Title: 4-Phenolsulfonic acid

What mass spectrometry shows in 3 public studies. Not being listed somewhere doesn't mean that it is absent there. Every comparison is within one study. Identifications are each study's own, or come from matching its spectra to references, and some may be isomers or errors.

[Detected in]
* clear cell renal cell carcinoma (Homo sapiens) — 1 study
* kidney (Homo sapiens) — 1 study
* kidney (Mus musculus) — 1 study
* blood serum (Mus musculus) — 1 study
* urine (Rattus norvegicus) — 1 study

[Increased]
* cecal ligation and puncture vs sham surgery, both gavaged with 12C-serine [serum of adult mice after cecal ligation and puncture vs serum of adult mice after sham surgery]: 25× (n=4)
* cecal ligation and puncture sepsis (24 h) vs sham, both given 12C-serine [kidney of adult mice]: 28× (n=4)